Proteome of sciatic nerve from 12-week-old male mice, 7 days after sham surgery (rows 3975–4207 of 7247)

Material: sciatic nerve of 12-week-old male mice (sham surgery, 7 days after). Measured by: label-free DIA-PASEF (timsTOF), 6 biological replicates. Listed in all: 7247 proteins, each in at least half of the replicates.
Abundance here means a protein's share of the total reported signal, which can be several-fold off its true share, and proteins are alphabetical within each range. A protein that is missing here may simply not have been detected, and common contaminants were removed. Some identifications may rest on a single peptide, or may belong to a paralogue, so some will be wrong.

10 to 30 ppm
- Abcd1 ATP-binding cassette sub-family D member 1 [P48410]
- Abcd2 ATP-binding cassette sub-family D member 2 [Q61285]
- Abhd5 1-acylglycerol-3-phosphate O-acyltransferase ABHD5 [Q9DBL9]
- Acsl5 Long-chain-fatty-acid--CoA ligase 5 [Q8JZR0]
- Adam11 Disintegrin and metalloproteinase domain-containing protein 11 [Q9R1V4]
- Ahctf1 Protein ELYS [Q8CJF7]
- Akap10 A-kinase anchor protein 10, mitochondrial [O88845]
- Akap13 A-kinase anchor protein 13 [E9Q394]
- Ampd3 AMP deaminase 3 [O08739]
- Ang Angiogenin [P21570]
- Ap3s2 AP-3 complex subunit sigma-2 [Q8BSZ2]
- Arhgap24 Rho GTPase-activating protein 24 [Q8C4V1]
- Arhgap44 Rho GTPase-activating protein 44 [Q5SSM3]
- Arih2 E3 ubiquitin-protein ligase ARIH2 [Q9Z1K6]
- Arrb2 Beta-arrestin-2 [Q91YI4]
- Atf1/Creb1 Cyclic AMP-dependent transcription factor ATF-1 [P81269]
- Atrx Transcriptional regulator ATRX [Q61687]
- Bcs1l Mitochondrial chaperone BCS1 [Q9CZP5]
- Birc6 Dual E2 ubiquitin-conjugating enzyme/E3 ubiquitin-protein ligase BIRC6 [O88738]
- Brd3 Bromodomain-containing protein 3 [Q8K2F0]
- Bud31 Protein BUD31 homolog [Q6PGH1]
- Cap2 Adenylyl cyclase-associated protein 2 [Q9CYT6]
- Casp6 Caspase-6 [O08738]
- Ccdc50 Coiled-coil domain-containing protein 50 [Q810U5]
- Cemip2 Cell surface hyaluronidase [Q5FWI3]
- Ces2c/Ces2e Acylcarnitine hydrolase [Q91WG0]
- Clec2l C-type lectin domain family 2 member L [P0C7M9]
- Clptm1l Lipid scramblase CLPTM1L [Q8BXA5]
- Commd4 COMM domain-containing protein 4 [Q9CQ02]
- Commd9 COMM domain-containing protein 9 [Q8K2Q0]
- Creg1 Protein CREG1 [O88668]
- Creld2 Protein disulfide isomerase Creld2 [Q9CYA0]
- Crtc3 CREB-regulated transcription coactivator 3 [Q91X84]
- Csnk1d/Csnk1e Casein kinase I isoform delta [Q9DC28]
- Csnk1g1/Csnk1g2/Csnk1g3 Casein kinase I isoform gamma-1 [Q8BTH8]
- Ctnnbl1 Beta-catenin-like protein 1 [Q9CWL8]
- Cxadr Coxsackievirus and adenovirus receptor homolog [P97792]
- Dap Death-associated protein 1 [Q91XC8]
- Ddc Aromatic-L-amino-acid decarboxylase [O88533]
- Ddr1/Ddr2 Epithelial discoidin domain-containing receptor 1 [Q03146]
- Dhodh Dihydroorotate dehydrogenase (quinone), mitochondrial [O35435]
- Dnajc17 DnaJ homolog subfamily C member 17 [Q91WT4]
- Dnajc24 DnaJ homolog subfamily C member 24 [Q91ZF0]
- Dock5 Dedicator of cytokinesis protein 5 [B2RY04]
- Dok2 Docking protein 2 [O70469]
- Dph5 Diphthine methyl ester synthase [Q9CWQ0]
- Dpp9 Dipeptidyl peptidase 9 [Q8BVG4]
- Drgx/Prrx1/Prrx2/… Dorsal root ganglia homeobox protein [Q8BYH0]
- Dym Dymeclin [Q8CHY3]
- Eef1e1 Eukaryotic translation elongation factor 1 epsilon-1 [Q9D1M4]
- Eif2s3y Eukaryotic translation initiation factor 2 subunit 3, Y-linked [Q9Z0N2]
- Eif4g3 Eukaryotic translation initiation factor 4 gamma 3 [Q80XI3]
- Elovl5 Very long chain fatty acid elongase 5 [Q8BHI7]
- Eml3 Echinoderm microtubule-associated protein-like 3 [Q8VC03]
- Engase Cytosolic endo-beta-N-acetylglucosaminidase [Q8BX80]
- Epb41l4b Band 4.1-like protein 4B [Q9JMC8]
- Ephb2 Ephrin type-B receptor 2 [P54763]
- Erlec1 Endoplasmic reticulum lectin 1 [Q8VEH8]
- Evi2b Protein EVI2B [Q8VD58]
- F13b Coagulation factor XIII B chain [Q07968]
- Farp2 FERM, ARHGEF and pleckstrin domain-containing protein 2 [Q91VS8]
- Fbxl20 F-box/LRR-repeat protein 20 [Q9CZV8]
- Fbxo3 F-box only protein 3 [Q9DC63]
- Fbxo42 F-box only protein 42 [Q6PDJ6]
- Fcer1g High affinity immunoglobulin epsilon receptor subunit gamma [P20491]
- Fcsk L-fucose kinase [Q7TMC8]
- Fhit Bis(5'-adenosyl)-triphosphatase [O89106]
- Fndc3b Fibronectin type III domain-containing protein 3B [Q6NWW9]
- Galns N-acetylgalactosamine-6-sulfatase [Q571E4]
- Ganc Neutral alpha-glucosidase C [Q8BVW0]
- Gas1 Growth arrest-specific protein 1 [Q01721]
- Gatad2b Transcriptional repressor p66-beta [Q8VHR5]
- Ggt7 Glutathione hydrolase 7 [Q99JP7]
- Gipc1 PDZ domain-containing protein GIPC1 [Q9Z0G0]
- Gla Alpha-galactosidase A [P51569]
- Gldn Gliomedin [Q8BMF8]
- Gna14 Guanine nucleotide-binding protein subunit alpha-14 [P30677]
- Gng12 Guanine nucleotide-binding protein G(I)/G(S)/G(O) subunit gamma-12 [Q9DAS9]
- Golga2 Golgin subfamily A member 2 [Q921M4]
- Gorasp1 Golgi reassembly-stacking protein 1 [Q91X51]
- Gpat3 Glycerol-3-phosphate acyltransferase 3 [Q8C0N2]
- Gtpbp4 GTP-binding protein 4 [Q99ME9]
- H2-Eb1
- Hdac2 Histone deacetylase 2 [P70288]
- Hdac6 Protein deacetylase HDAC6 [Q9Z2V5]
- Hip1r Huntingtin-interacting protein 1-related protein [Q9JKY5]
- Homer3 Homer protein homolog 3 [Q99JP6]
- Hspa14 Heat shock 70 kDa protein 14 [Q99M31]
- Htt Huntingtin [P42859]
- Hykk Hydroxylysine kinase [Q5U5V2]
- Ifit2 Interferon-induced protein with tetratricopeptide repeats 2 [Q64112]
- Ift140 Intraflagellar transport protein 140 homolog [E9PY46]
- Igf2bp2 Insulin-like growth factor 2 mRNA-binding protein 2 [Q5SF07]
- Il16 Pro-interleukin-16 [O54824]
- Inpp5k Inositol polyphosphate 5-phosphatase K [Q8C5L6]
- Itch E3 ubiquitin-protein ligase Itchy [Q8C863]
- Khk Ketohexokinase [P97328]
- Letmd1 LETM1 domain-containing protein 1 [Q924L1]
- Lgi2 Leucine-rich repeat LGI family member 2 [Q8K4Z0]
- Limk1 LIM domain kinase 1 [P53668]
- Lmf2 Lipase maturation factor 2 [Q8C3X8]
- Loxl2 Lysyl oxidase homolog 2 [P58022]
- Magi2 Membrane-associated guanylate kinase, WW and PDZ domain-containing protein 2 [Q9WVQ1]
- Mcm6 DNA replication licensing factor MCM6 [P97311]
- Mia2 Melanoma inhibitory activity protein 2 [Q91ZV0]
- Mon2 Protein MON2 homolog [Q80TL7]
- Mrpl13 Large ribosomal subunit protein uL13m [Q9D1P0]
- Mrpl24 Large ribosomal subunit protein uL24m [Q9CQ06]
- Mrpl45 Large ribosomal subunit protein mL45 [Q9D0Q7]
- Mrps22 Small ribosomal subunit protein mS22 [Q9CXW2]
- Mrps26 Small ribosomal subunit protein mS26 [Q80ZS3]
- Mrps35 Small ribosomal subunit protein mS35 [Q8BJZ4]
- Msrb3 Methionine-R-sulfoxide reductase B3, mitochondrial [Q8BU85]
- Mvb12b Multivesicular body subunit 12B [Q6KAU4]
- Myo9a Unconventional myosin-IXa [Q8C170]
- Myorg Myogenesis-regulating glycosidase [Q69ZQ1]
- Naa10/Naa11 N-alpha-acetyltransferase 10 [Q9QY36]
- Nanp N-acylneuraminate-9-phosphatase [Q9CPT3]
- Nat2 Arylamine N-acetyltransferase 2 [P50295]
- Nbea Neurobeachin [Q9EPN1]
- Nckap1l Nck-associated protein 1-like [Q8K1X4]
- Nckipsd NCK-interacting protein with SH3 domain [Q9ESJ4]
- Ndufaf3 NADH dehydrogenase [ubiquinone] 1 alpha subcomplex assembly factor 3 [Q9JKL4]
- Nectin2 Nectin-2 [P32507]
- Nek1 Serine/threonine-protein kinase Nek1 [P51954]
- Nrcam Neuronal cell adhesion molecule [Q810U4]
- Nt5dc3 5'-nucleotidase domain-containing protein 3 [Q3UHB1]
- Nubp2 Cytosolic Fe-S cluster assembly factor NUBP2 [Q9R061]
- Nudt14 Uridine diphosphate glucose pyrophosphatase NUDT14 [Q9D142]
- Oscp1 Protein OSCP1 [Q8BHW2]
- Otud7a/Otud7b OTU domain-containing protein 7A [Q8R554]
- P3h3 Prolyl 3-hydroxylase 3 [Q8CG70]
- Papln Papilin [Q9EPX2]
- Parp4 Protein mono-ADP-ribosyltransferase PARP4 [E9PYK3]
- Pcbp4 Poly(rC)-binding protein 4 [P57724]
- Pde12 2',5'-phosphodiesterase 12 [Q3TIU4]
- Pi4k2a Phosphatidylinositol 4-kinase type 2-alpha [Q2TBE6]
- Pigk GPI-anchor transamidase [Q9CXY9]
- Pik3c3 Phosphatidylinositol 3-kinase catalytic subunit type 3 [Q6PF93]
- Pkd2 Polycystin-2 [O35245]
- Plcd3 1-phosphatidylinositol 4,5-bisphosphate phosphodiesterase delta-3 [Q8K2J0]
- Plcg1 1-phosphatidylinositol 4,5-bisphosphate phosphodiesterase gamma-1 [Q62077]
- Plrg1 Pleiotropic regulator 1 [Q922V4]
- Pnpla2 Patatin-like phospholipase domain-containing protein 2 [Q8BJ56]
- Polr2c DNA-directed RNA polymerase II subunit RPB3 [P97760]
- Polr2e DNA-directed RNA polymerases I, II, and III subunit RPABC1 [Q80UW8]
- Ppie Peptidyl-prolyl cis-trans isomerase E [Q9QZH3]
- Ppm1h Protein phosphatase 1H [Q3UYC0]
- Ppox Protoporphyrinogen oxidase [P51175]
- Ppp1r8 Nuclear inhibitor of protein phosphatase 1 [Q8R3G1]
- Ppp6r2 Serine/threonine-protein phosphatase 6 regulatory subunit 2 [Q8R3Q2]
- Prkag2 5'-AMP-activated protein kinase subunit gamma-2 [Q91WG5]
- Prkcq Protein kinase C theta type [Q02111]
- Prpf38b Pre-mRNA-splicing factor 38B [Q80SY5]
- Prrc2a Protein PRRC2A [Q7TSC1]
- Psmg1 Proteasome assembly chaperone 1 [Q9JK23]
- Ptpmt1 Phosphatidylglycerophosphatase and protein-tyrosine phosphatase 1 [Q66GT5]
- Ptpn12 Tyrosine-protein phosphatase non-receptor type 12 [P35831]
- Pts 6-pyruvoyl tetrahydrobiopterin synthase [Q9R1Z7]
- Qrich1 Transcriptional regulator QRICH1 [Q3UA37]
- Rab3b Ras-related protein Rab-3B [Q9CZT8]
- Rab3c Ras-related protein Rab-3C [P62823]
- Rabep2 Rab GTPase-binding effector protein 2 [Q91WG2]
- Rabggtb Geranylgeranyl transferase type-2 subunit beta [P53612]
- Rac3 Ras-related C3 botulinum toxin substrate 3 [P60764]
- Ralbp1 RalA-binding protein 1 [Q62172]
- Rasip1 Ras-interacting protein 1 [Q3U0S6]
- Rbm12 RNA-binding protein 12 [Q8R4X3]
- Rbpj Recombining binding protein suppressor of hairless [P31266]
- Rell1 RELT-like protein 1 [Q8K2J7]
- Rilpl1 RILP-like protein 1 [Q9JJC6]
- Rnf126 E3 ubiquitin-protein ligase RNF126 [Q91YL2]
- Rnf214 RING finger protein 214 [Q8BFU3]
- Rnmt mRNA cap guanine-N(7) methyltransferase [Q9D0L8]
- Rogdi Protein rogdi homolog [Q3TDK6]
- Rpe Ribulose-phosphate 3-epimerase [Q8VEE0]
- Rpia Ribose-5-phosphate isomerase [P47968]
- Sat2 Thialysine N-epsilon-acetyltransferase [Q6P8J2]
- Sco2 Protein SCO2 homolog, mitochondrial [Q8VCL2]
- Sec24a Protein transport protein Sec24A [Q3U2P1]
- Secisbp2l Selenocysteine insertion sequence-binding protein 2-like [Q6A098]
- Seh1l Nucleoporin SEH1 [Q8R2U0]
- Selenos Selenoprotein S [Q9BCZ4]
- Serinc1 Serine incorporator 1 [Q9QZI8]
- Sfxn5 Sideroflexin-5 [Q925N0]
- Shc1 SHC-transforming protein 1 [P98083]
- Siae Sialate O-acetylesterase [P70665]
- Sin3a Paired amphipathic helix protein Sin3a [Q60520]
- Slc25a51 Mitochondrial nicotinamide adenine dinucleotide transporter SLC25A51 [Q5HZI9]
- Slc30a9 Proton-coupled zinc antiporter SLC30A9, mitochondrial [Q5IRJ6]
- Slc36a2 Proton-coupled amino acid transporter 2 [Q8BHK3]
- Slfn5 Schlafen family member 5 [Q8CBA2]
- Smarca2/Smarca4 SWI/SNF-related matrix-associated actin-dependent regulator of chromatin subfamily A member 2 [Q6DIC0]
- Smu1 WD40 repeat-containing protein SMU1 [Q3UKJ7]
- Smyd1 Histone-lysine N-methyltransferase Smyd1 [P97443]
- Smyd5 Protein-lysine N-trimethyltransferase SMYD5 [Q3TYX3]
- Snapin SNARE-associated protein Snapin [Q9Z266]
- Snph Syntaphilin [Q80U23]
- Stk25 Serine/threonine-protein kinase 25 [Q9Z2W1]
- Stk4 Serine/threonine-protein kinase 4 [Q9JI11]
- Sumf2 Inactive C-alpha-formylglycine-generating enzyme 2 [Q8BPG6]
- Surf1 Surfeit locus protein 1 [P09925]
- Svs5 Seminal vesicle secretory protein 5 [P30933]
- Sync Syncoilin [Q9EPM5]
- Syne3 Nesprin-3 [Q4FZC9]
- Tars2 Threonine--tRNA ligase, mitochondrial [Q3UQ84]
- Tbce Tubulin-specific chaperone E [Q8CIV8]
- Tcn2 Transcobalamin-2 [O88968]
- Thumpd3 tRNA (guanine(6)-N(2))-methyltransferase THUMP3 [P97770]
- Timp2 Metalloproteinase inhibitor 2 [P25785]
- Tmem38a Trimeric intracellular cation channel type A [Q3TMP8]
- Tmem63a Mechanosensitive cation channel TMEM63A [Q91YT8]
- Tmlhe Trimethyllysine dioxygenase, mitochondrial [Q91ZE0]
- Tmtc3 Protein O-mannosyl-transferase TMTC3 [Q8BRH0]
- Tnfaip8 Tumor necrosis factor alpha-induced protein 8 [Q921Z5]
- Trex1 Three-prime repair exonuclease 1 [Q91XB0]
- Trim32 E3 ubiquitin-protein ligase TRIM32 [Q8CH72]
- Trim36 E3 ubiquitin-protein ligase Trim36 [Q80WG7]
- Tspan6 Tetraspanin-6 [O70401]
- Txlna Alpha-taxilin [Q6PAM1]
- Unc93b1 Protein unc-93 homolog B1 [Q8VCW4]
- Uqcc2 Ubiquinol-cytochrome c reductase complex assembly factor 2 [Q9CQY6]
- Usp10 Ubiquitin carboxyl-terminal hydrolase 10 [P52479]
- Usp12/Usp46 Ubiquitin carboxyl-terminal hydrolase 12 [Q9D9M2]
- Usp24 Ubiquitin carboxyl-terminal hydrolase 24 [B1AY13]
- Wdr13 WD repeat-containing protein 13 [Q91V09]
- Xrn1 5'-3' exoribonuclease 1 [P97789]
- Yipf5 Protein YIPF5 [Q9EQQ2]
- Yme1l1 ATP-dependent zinc metalloprotease YME1L1 [O88967]
- Zdhhc20 Palmitoyltransferase ZDHHC20 [Q5Y5T1]
- Znf512 Zinc finger protein 512 [Q69Z99]
- Znf638 Zinc finger protein 638 [Q61464]
- Zw10 Centromere/kinetochore protein zw10 homolog [O54692]